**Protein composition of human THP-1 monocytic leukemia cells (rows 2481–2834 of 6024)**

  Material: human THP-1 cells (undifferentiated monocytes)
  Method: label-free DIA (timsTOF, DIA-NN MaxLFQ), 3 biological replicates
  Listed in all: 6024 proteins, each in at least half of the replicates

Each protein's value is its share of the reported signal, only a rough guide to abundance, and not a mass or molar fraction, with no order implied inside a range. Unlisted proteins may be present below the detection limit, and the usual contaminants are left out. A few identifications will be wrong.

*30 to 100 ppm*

| gene | protein |
| --- | --- |
| AARSD1 | Alanyl-tRNA editing protein Aarsd1 |
| ACADSB | Short/branched chain specific acyl-CoA dehydrogenase, mitochondrial |
| ACOT13 | Acyl-coenzyme A thioesterase 13 |
| ACSL1 | Long-chain-fatty-acid--CoA ligase 1 |
| ACY1 | Aminoacylase-1 |
| AGFG1 | Arf-GAP domain and FG repeat-containing protein 1 |
| AGPAT1 | 1-acyl-sn-glycerol-3-phosphate acyltransferase alpha |
| AGTRAP | Type-1 angiotensin II receptor-associated protein |
| AK4 | Adenylate kinase 4, mitochondrial |
| ALCAM | CD166 antigen |
| ALDH6A1 | Methylmalonate-semialdehyde/malonate-semialdehyde dehydrogenase [acylating], mitochondrial |
| ALG5 | Dolichyl-phosphate beta-glucosyltransferase |
| ANAPC7 | Anaphase-promoting complex subunit 7 |
| ANO6 | Anoctamin-6 |
| AP2A2 | AP-2 complex subunit alpha-2 |
| ARID2 | AT-rich interactive domain-containing protein 2 |
| ARL3 | ADP-ribosylation factor-like protein 3 |
| ARL6IP4 | ADP-ribosylation factor-like protein 6-interacting protein 4 |
| ARMC1 | Armadillo repeat-containing protein 1 |
| ASCC2 | Activating signal cointegrator 1 complex subunit 2 |
| ASCC3 | Activating signal cointegrator 1 complex subunit 3 |
| ATG3 | Ubiquitin-like-conjugating enzyme ATG3 |
| ATP2B1 | Plasma membrane calcium-transporting ATPase 1 |
| ATP6V1F | V-type proton ATPase subunit F |
| AUP1 | Lipid droplet-regulating VLDL assembly factor AUP1 |
| BAG1 | BAG family molecular chaperone regulator 1 |
| BID | BH3-interacting domain death agonist |
| BIRC6 | Dual E2 ubiquitin-conjugating enzyme/E3 ubiquitin-protein ligase BIRC6 |
| BLOC1S4 | Biogenesis of lysosome-related organelles complex 1 subunit 4 |
| BMS1 | Ribosome biogenesis protein BMS1 homolog |
| BNIP1 | Vesicle transport protein SEC20 |
| BRCC3 | Lys-63-specific deubiquitinase BRCC36 |
| BUD23 | 18S rRNA (guanine-N(7))-methyltransferase |
| CAAP1 | Caspase activity and apoptosis inhibitor 1 |
| CAPN7 | Calpain-7 |
| CASP8 | Caspase-8 |
| CAST | Calpastatin |
| CC2D1B | Coiled-coil and C2 domain-containing protein 1B |
| CCDC22 | Coiled-coil domain-containing protein 22 |
| CCDC93 | Coiled-coil domain-containing protein 93 |
| CD151 | CD151 antigen |
| CD37 | Leukocyte antigen CD37 |
| CDC23 | Cell division cycle protein 23 homolog |
| CDIPT | CDP-diacylglycerol--inositol 3-phosphatidyltransferase |
| CDKN2AIPNL | CDKN2AIP N-terminal-like protein |
| CEBPB | CCAAT/enhancer-binding protein beta |
| CEBPZ | CCAAT/enhancer-binding protein zeta |
| CENPC | Centromere protein C |
| CEP43 | Centrosomal protein 43 |
| CEP85 | Centrosomal protein of 85 kDa |
| CHMP5 | Charged multivesicular body protein 5 |
| CIAO2A | Cytosolic iron-sulfur assembly component 2A |
| CIAO2B | Cytosolic iron-sulfur assembly component 2B |
| CIC | Protein capicua homolog |
| CIT | Citron Rho-interacting kinase |
| CLASP2 | CLIP-associating protein 2 |
| CLP1 | Polyribonucleotide 5'-hydroxyl-kinase Clp1 |
| CLPB | Mitochondrial disaggregase |
| CMAS | N-acylneuraminate cytidylyltransferase |
| COG4 | Conserved oligomeric Golgi complex subunit 4 |
| COG7 | Conserved oligomeric Golgi complex subunit 7 |
| COMMD2 | COMM domain-containing protein 2 |
| COMMD4 | COMM domain-containing protein 4 |
| COMMD8 | COMM domain-containing protein 8 |
| COQ8A | Atypical kinase COQ8A, mitochondrial |
| CRELD2 | Protein disulfide isomerase CRELD2 |
| CRNKL1 | Crooked neck-like protein 1 |
| CTR9 | RNA polymerase-associated protein CTR9 homolog |
| CTSZ | Cathepsin Z |
| CUL3 | Cullin-3 |
| CUSTOS | Protein CUSTOS |
| CWC22 | Pre-mRNA-splicing factor CWC22 homolog |
| CWF19L1 | CWF19-like protein 1 |
| CYB5R1 | NADH-cytochrome b5 reductase 1 |
| CYBC1 | Cytochrome b-245 chaperone 1 |
| DCTD | Deoxycytidylate deaminase |
| DDA1 | DET1- and DDB1-associated protein 1 |
| DDX24 | ATP-dependent RNA helicase DDX24 |
| DENND4B | DENN domain-containing protein 4B |
| DHPS | Deoxyhypusine synthase |
| DHX29 | ATP-dependent RNA helicase DHX29 |
| DHX8 | ATP-dependent RNA helicase DHX8 |
| DLG1 | Disks large homolog 1 |
| DMXL1 | DmX-like protein 1 |
| DNAJC11 | DnaJ homolog subfamily C member 11 |
| DNAJC17 | DnaJ homolog subfamily C member 17 |
| DNAJC2 | DnaJ homolog subfamily C member 2 |
| DOK2 | Docking protein 2 |
| ECI2 | Enoyl-CoA delta isomerase 2 |
| EDC3 | Enhancer of mRNA-decapping protein 3 |
| EIF2AK2 | Interferon-induced, double-stranded RNA-activated protein kinase |
| EIF4G3 | Eukaryotic translation initiation factor 4 gamma 3 |
| EML4 | Echinoderm microtubule-associated protein-like 4 |
| EP300 | Histone acetyltransferase p300 |
| ERAL1 | GTPase Era, mitochondrial |
| ERG28 | Ergosterol biosynthetic protein 28 homolog |
| ETV6 | Transcription factor ETV6 |
| EXOSC4 | Exosome complex component RRP41 |
| FAM114A2 | Protein FAM114A2 |
| FAM120A | Constitutive coactivator of PPAR-gamma-like protein 1 |
| FBXO22 | F-box only protein 22 |
| FBXO4 | F-box only protein 4 |
| FCF1 | rRNA-processing protein FCF1 homolog |
| FCGRT | IgG receptor FcRn large subunit p51 |
| FHIP2A | FHF complex subunit HOOK interacting protein 2A |
| FNTA | Protein farnesyltransferase/geranylgeranyltransferase type-1 subunit alpha |
| FSAF1 | 40S small subunit processome assembly factor 1 |
| GAK | Cyclin-G-associated kinase |
| GBA1 | Lysosomal acid glucosylceramidase |
| GGA1 | ADP-ribosylation factor-binding protein GGA1 |
| GGACT | Gamma-glutamylaminecyclotransferase |
| GLA | Alpha-galactosidase A |
| GMIP | GEM-interacting protein |
| GMPR2 | GMP reductase 2 |
| GNA13 | Guanine nucleotide-binding protein subunit alpha-13 |
| GNB4 | Guanine nucleotide-binding protein subunit beta-4 |
| GNPAT | Dihydroxyacetone phosphate acyltransferase |
| GPAA1 | GPI-anchor transamidase component GPAA1 |
| GPD1L | Glycerol-3-phosphate dehydrogenase 1-like protein |
| GSK3B | Glycogen synthase kinase-3 beta |
| GTF2F1 | General transcription factor IIF subunit 1 |
| GTF3C2 | General transcription factor 3C polypeptide 2 |
| GTF3C3 | General transcription factor 3C polypeptide 3 |
| H2AX/H2AC1 | Histone H2AX |
| H6PD | GDH/6PGL endoplasmic bifunctional protein |
| HACD3 | Very-long-chain (3R)-3-hydroxyacyl-CoA dehydratase 3 |
| HCCS | Holocytochrome c-type synthase |
| HDDC2 | 5'-deoxynucleotidase HDDC2 |
| HEATR3 | HEAT repeat-containing protein 3 |
| HMOX2 | Heme oxygenase 2 |
| HOMER3 | Homer protein homolog 3 |
| HS2ST1 | Heparan sulfate 2-O-sulfotransferase 1 |
| HYI | Putative hydroxypyruvate isomerase |
| IFI35 | Interferon-induced 35 kDa protein |
| IFITM3 | Interferon-induced transmembrane protein 3 |
| IFT25 | Intraflagellar transport protein 25 homolog |
| IL17RA | Interleukin-17 receptor A |
| ILK | Scaffold protein ILK |
| ILVBL | 2-hydroxyacyl-CoA lyase 2 |
| IMP4 | U3 small nucleolar ribonucleoprotein protein IMP4 |
| INIP | SOSS complex subunit C |
| ISG15 | Ubiquitin-like protein ISG15 |
| ISYNA1 | Inositol-3-phosphate synthase 1 |
| KDM4B | Lysine-specific demethylase 4B |
| KDSR | 3-ketodihydrosphingosine reductase |
| KGD4 | Alpha-ketoglutarate dehydrogenase component 4 |
| KRI1 | Protein KRI1 homolog |
| LACTB | Serine beta-lactamase-like protein LACTB, mitochondrial |
| LARP4 | La-related protein 4 |
| LARS2 | Leucine--tRNA ligase, mitochondrial |
| LEMD3 | Inner nuclear membrane protein Man1 |
| LIMA1 | LIM domain and actin-binding protein 1 |
| LRCH4 | Leucine-rich repeat and calponin homology domain-containing protein 4 |
| LZTFL1 | Leucine zipper transcription factor-like protein 1 |
| MAD1L1 | Mitotic spindle assembly checkpoint protein MAD1 |
| MAP2K2 | Dual specificity mitogen-activated protein kinase kinase 2 |
| MAP3K4 | Mitogen-activated protein kinase kinase kinase 4 |
| MAX | Protein max |
| MBD3 | Methyl-CpG-binding domain protein 3 |
| MCMBP | Mini-chromosome maintenance complex-binding protein |
| MCU | Calcium uniporter protein, mitochondrial |
| MEPCE | 7SK snRNA methylphosphate capping enzyme |
| MIA3 | Transport and Golgi organization protein 1 homolog |
| MMAB | Corrinoid adenosyltransferase MMAB |
| MMUT | Methylmalonyl-CoA mutase, mitochondrial |
| MORC3 | MORC family CW-type zinc finger protein 3 |
| MORF4L1 | Mortality factor 4-like protein 1 |
| MPC2 | Mitochondrial pyruvate carrier 2 |
| MPP1 | 55 kDa erythrocyte membrane protein |
| MRE11 | Double-strand break repair protein MRE11 |
| MRPL10 | Large ribosomal subunit protein uL10m |
| MRPL23 | Large ribosomal subunit protein uL23m |
| MRPL41 | Large ribosomal subunit protein mL41 |
| MRPL49 | Large ribosomal subunit protein mL49 |
| MRPL50 | Large ribosomal subunit protein mL50 |
| MRPL55 | Large ribosomal subunit protein mL55 |
| MRPS15 | Small ribosomal subunit protein uS15m |
| MRPS16 | Small ribosomal subunit protein bS16m |
| MRPS33 | Small ribosomal subunit protein mS33 |
| MRPS5 | Small ribosomal subunit protein uS5m |
| MRPS9 | Small ribosomal subunit protein uS9m |
| MSH6 | DNA mismatch repair protein Msh6 |
| MSRA | Mitochondrial peptide methionine sulfoxide reductase |
| MTMR6 | Phosphatidylinositol-3,5-bisphosphate 3-phosphatase MTMR6 |
| MYADM | Myeloid-associated differentiation marker |
| NAA25 | N-alpha-acetyltransferase 25, NatB auxiliary subunit |
| NAXD | ATP-dependent (S)-NAD(P)H-hydrate dehydratase |
| NCAPD2 | Condensin complex subunit 1 |
| NCAPG | Condensin complex subunit 3 |
| NCK1 | SH2/SH3 adapter protein NCK1 |
| NDRG1 | Protein NDRG1 |
| NDUFA6 | NADH dehydrogenase [ubiquinone] 1 alpha subcomplex subunit 6 |
| NDUFB5 | NADH dehydrogenase [ubiquinone] 1 beta subcomplex subunit 5, mitochondrial |
| NDUFB7 | NADH dehydrogenase [ubiquinone] 1 beta subcomplex subunit 7 |
| NDUFS6 | NADH dehydrogenase [ubiquinone] iron-sulfur protein 6, mitochondrial |
| NECAP2 | Adaptin ear-binding coat-associated protein 2 |
| NEK9 | Serine/threonine-protein kinase Nek9 |
| NELFB | Negative elongation factor B |
| NELFE | Negative elongation factor E |
| NEU1 | Sialidase-1 |
| NHLRC2 | NHL repeat-containing protein 2 |
| NIPBL | Nipped-B-like protein |
| NISCH | Nischarin |
| NLE1 | Notchless protein homolog 1 |
| NMI | N-myc-interactor |
| NOC4L | Nucleolar complex protein 4 homolog |
| NOSIP | Nitric oxide synthase-interacting protein |
| NPC1 | NPC intracellular cholesterol transporter 1 |
| NT5C2 | Cytosolic purine 5'-nucleotidase |
| NTPCR | Cancer-related nucleoside-triphosphatase |
| NUP153 | Nuclear pore complex protein Nup153 |
| NUP35 | Nucleoporin NUP35 |
| NUP58 | Nucleoporin p58/p45 |
| OGT | UDP-N-acetylglucosamine--peptide N-acetylglucosaminyltransferase 110 kDa subunit |
| ORM1 | Alpha-1-acid glycoprotein 1 |
| OTULIN | Ubiquitin thioesterase otulin |
| PAF1 | RNA polymerase II-associated factor 1 homolog |
| PAM16 | Mitochondrial import inner membrane translocase subunit TIM16 |
| PARN | Poly(A)-specific ribonuclease PARN |
| PAXX | Protein PAXX |
| PBK | Lymphokine-activated killer T-cell-originated protein kinase |
| PDXP | Chronophin |
| PIGS | GPI-anchor transamidase component PIGS |
| POLD3 | DNA polymerase delta subunit 3 |
| POLDIP2 | Polymerase delta-interacting protein 2 |
| POLR1B | DNA-directed RNA polymerase I subunit RPA2 |
| POLR1E | DNA-directed RNA polymerase I subunit RPA49 |
| POLR2G | DNA-directed RNA polymerase II subunit RPB7 |
| POLR2I | DNA-directed RNA polymerase II subunit RPB9 |
| POLR3C | DNA-directed RNA polymerase III subunit RPC3 |
| PPAN | Suppressor of SWI4 1 homolog |
| PPM1F | Protein phosphatase 1F |
| PREX1 | Phosphatidylinositol 3,4,5-trisphosphate-dependent Rac exchanger 1 protein |
| PRSS57 | Serine protease 57 |
| PSEN1 | Presenilin-1 |
| PTGR1 | Prostaglandin reductase 1 |
| PTK2B | Protein-tyrosine kinase 2-beta |
| PTP4A1 | Protein tyrosine phosphatase type IVA 1 |
| PXK | PX domain-containing protein kinase-like protein |
| PYCR1 | Pyrroline-5-carboxylate reductase 1, mitochondrial |
| PYCR2 | Pyrroline-5-carboxylate reductase 2 |
| QNG1 | Queuosine 5'-phosphate N-glycosylase/hydrolase |
| QPCTL | Glutaminyl-peptide cyclotransferase-like protein |
| RAB5A | Ras-related protein Rab-5A |
| RAD50 | DNA repair protein RAD50 |
| RALBP1 | RalA-binding protein 1 |
| RANBP10 | Ran-binding protein 10 |
| RASGRP2 | RAS guanyl-releasing protein 2 |
| RBM12B | RNA-binding protein 12B |
| RBM42 | RNA-binding protein 42 |
| RBM7 | RNA-binding protein 7 |
| RCL1 | RNA 3'-terminal phosphate cyclase-like protein |
| REXO2 | Oligoribonuclease, mitochondrial |
| RFC5 | Replication factor C subunit 5 |
| RFT1 | Man(5)GlcNAc(2)-PP-dolichol translocation protein RFT1 |
| RING1 | E3 ubiquitin-protein ligase RING1 |
| RIOX1 | Ribosomal oxygenase 1 |
| RLF | Zinc finger protein Rlf |
| RMDN1 | Regulator of microtubule dynamics protein 1 |
| RPRD2 | Regulation of nuclear pre-mRNA domain-containing protein 2 |
| RRAGC | Ras-related GTP-binding protein C |
| RRP15 | RRP15-like protein |
| SAAL1 | Protein SAAL1 |
| SBNO1 | Protein strawberry notch homolog 1 |
| SCAF8 | SR-related and CTD-associated factor 8 |
| SCYL1 | N-terminal kinase-like protein |
| SDCBP | Syntenin-1 |
| SEH1L | Nucleoporin SEH1 |
| SEL1L | Protein sel-1 homolog 1 |
| SEPTIN8 | Septin-8 |
| SETD7 | Histone-lysine N-methyltransferase SETD7 |
| SF3B5 | Splicing factor 3B subunit 5 |
| SHCBP1 | SHC SH2 domain-binding protein 1 |
| SLC25A30 | Kidney mitochondrial carrier protein 1 |
| SLC30A1 | Proton-coupled zinc antiporter SLC30A1 |
| SLC35B2 | Adenosine 3'-phospho 5'-phosphosulfate transporter 1 |
| SLC38A2 | Sodium-coupled neutral amino acid symporter 2 |
| SLK | STE20-like serine/threonine-protein kinase |
| SMARCA2 | SWI/SNF-related matrix-associated actin-dependent regulator of chromatin subfamily A member 2 |
| SNX9 | Sorting nexin-9 |
| SPOUT1 | 28S rRNA (uridine-N(3))-methyltransferase |
| SQSTM1 | Sequestosome-1 |
| SRSF4 | Serine/arginine-rich splicing factor 4 |
| SRSF5 | Serine/arginine-rich splicing factor 5 |
| SS18 | Protein SSXT |
| STAM2 | Signal transducing adapter molecule 2 |
| STAMBP | STAM-binding protein |
| STARD3NL | STARD3 N-terminal-like protein |
| STAU2 | Double-stranded RNA-binding protein Staufen homolog 2 |
| STX17 | Syntaxin-17 |
| STXBP3 | Syntaxin-binding protein 3 |
| SUCLG2 | Succinate--CoA ligase [GDP-forming] subunit beta, mitochondrial |
| SUGP2 | SURP and G-patch domain-containing protein 2 |
| SUZ12 | Polycomb protein SUZ12 |
| TACC1 | Transforming acidic coiled-coil-containing protein 1 |
| TANC1 | Protein TANC1 |
| TAX1BP1 | Tax1-binding protein 1 |
| TBC1D13 | TBC1 domain family member 13 |
| TBC1D15 | TBC1 domain family member 15 |
| TBC1D5 | TBC1 domain family member 5 |
| TBCD | Tubulin-specific chaperone D |
| TBL2 | Transducin beta-like protein 2 |
| TFIP11 | Tuftelin-interacting protein 11 |
| TGFB1 | Transforming growth factor beta-1 proprotein |
| TGFBR1 | TGF-beta receptor type-1 |
| THOC7 | THO complex subunit 7 |
| TIMM9 | Mitochondrial import inner membrane translocase subunit Tim9 |
| TK1 | Thymidine kinase, cytosolic |
| TMX4 | Thioredoxin-related transmembrane protein 4 |
| TNFAIP8 | Tumor necrosis factor alpha-induced protein 8 |
| TNFAIP8L2 | Tumor necrosis factor alpha-induced protein 8-like protein 2 |
| TOMM22 | Mitochondrial import receptor subunit TOM22 homolog |
| TOR1A | Torsin-1A |
| TRAPPC12 | Trafficking protein particle complex subunit 12 |
| TRAPPC4 | Trafficking protein particle complex subunit 4 |
| TRAPPC5 | Trafficking protein particle complex subunit 5 |
| TRIM21 | E3 ubiquitin-protein ligase TRIM21 |
| TRIP12 | E3 ubiquitin-protein ligase TRIP12 |
| TRIP13 | Pachytene checkpoint protein 2 homolog |
| TRIP6 | Thyroid receptor-interacting protein 6 |
| TRMT5 | tRNA (guanine(37)-N(1))-methyltransferase |
| TRNT1 | CCA tRNA nucleotidyltransferase 1, mitochondrial |
| TTC4 | Tetratricopeptide repeat protein 4 |
| TUBGCP2 | Gamma-tubulin complex component 2 |
| TWF1 | Twinfilin-1 |
| TXN2 | Thioredoxin, mitochondrial |
| TXNRD2 | Thioredoxin reductase 2, mitochondrial |
| TYMP | Thymidine phosphorylase |
| UBE2O | (E3-independent) E2 ubiquitin-conjugating enzyme |
| UBE2Q1 | Ubiquitin-conjugating enzyme E2 Q1 |
| UBE2R2 | Ubiquitin-conjugating enzyme E2 R2 |
| UBR7 | Putative E3 ubiquitin-protein ligase UBR7 |
| UPF2 | Regulator of nonsense transcripts 2 |
| UTP15 | U3 small nucleolar RNA-associated protein 15 homolog |
| UTP3 | Something about silencing protein 10 |
| UTRN | Utrophin |
| VPS11 | Vacuolar protein sorting-associated protein 11 homolog |
| VPS18 | Vacuolar protein sorting-associated protein 18 homolog |
| VPS33A | Vacuolar protein sorting-associated protein 33A |
| VPS45 | Vacuolar protein sorting-associated protein 45 |
| WASH3P/WASH2P | Putative WAS protein family homolog 3 |
| WASHC5 | WASH complex subunit 5 |
| WDR18 | WD repeat-containing protein 18 |
| WDR3 | WD repeat-containing protein 3 |
| WDR33 | pre-mRNA 3' end processing protein WDR33 |
| XRCC4 | DNA repair protein XRCC4 |
| YARS2 | Tyrosine--tRNA ligase, mitochondrial |
| YLPM1 | YLP motif-containing protein 1 |
| YME1L1 | ATP-dependent zinc metalloprotease YME1L1 |
| YTHDF3 | YTH domain-containing family protein 3 |
| ZEB2 | Zinc finger E-box-binding homeobox 2 |
| ZFAND3 | AN1-type zinc finger protein 3 |
| ZFPL1 | Zinc finger protein-like 1 |
| ZNG1B | Zinc-regulated GTPase metalloprotein activator 1B |